Pro-Hyp-Pro

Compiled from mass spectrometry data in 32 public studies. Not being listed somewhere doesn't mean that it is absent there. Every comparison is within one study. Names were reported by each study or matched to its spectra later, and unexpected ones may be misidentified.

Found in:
blood plasma (Homo sapiens) | 10 studies
blood serum (Mus musculus) | 5 studies
blood serum (Homo sapiens) | 3 studies
skeletal muscle (Bos taurus) | 2 studies
lung (Mus musculus) | 2 studies
cecal contents (Mus musculus) | 2 studies
blood plasma (Mus musculus) | 2 studies
blood serum (Homo sapiens with Plasmodium falciparum) | 1 study
liver (Homo sapiens) | 1 study
urine (Homo sapiens) | 1 study
cerebrospinal fluid (Homo sapiens) | 1 study
hindbrain (Mus musculus) | 1 study
cecal contents (Mus musculus with Clostridioides difficile) | 1 study
blood plasma (Mus musculus with Plasmodium chabaudi) | 1 study
cecum (Mus musculus with Escherichia coli) | 1 study
heart (Mus musculus) | 1 study
colon mucosa (Mus musculus) | 1 study
mid small intestine contents (Mus musculus) | 1 study
distal small intestine contents (Mus musculus) | 1 study
bronchoalveolar lavage fluid (Mus musculus) | 1 study
blood plasma (Rattus norvegicus) | 1 study

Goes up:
bronchoalveolar lavage fluid of adult male C57BL/6 mice | bleomycin (1 week) vs saline | 1.6x (n=6)
bronchoalveolar lavage fluid of adult male C57BL/6 mice | bleomycin (4 weeks) vs saline | 1.6x (n=6)
luminal contents of the cecum of C57BL/6 mice | amoxicillin vs vehicle | 220x (n=6)
luminal contents of the colon of C57BL/6 mice | amoxicillin vs vehicle | 83x (n=5)
heart tissue of mice | transverse aortic constriction vs sham surgery, both on vehicle | 41x (n=4)

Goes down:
serum of adult people | Crohn disease vs non-IBD controls | 1.5x (n=20)
serum of adult people | Crohn disease vs ulcerative colitis | 1.7x (n=20)
serum of male C57BL/6 STAM-model mice at 7 weeks of age | STZ plus high-fat diet (STAM) vs control at 7 weeks of age | 2.8x (n=5)
cecal content of cefoperazone-treated adult C57BL/6 mice | 24 h after C. difficile challenge vs before challenge | 12x (n=7)
cecal content of cefoperazone-treated adult C57BL/6 mice | 30 h after C. difficile challenge vs before challenge | 45x (n=7)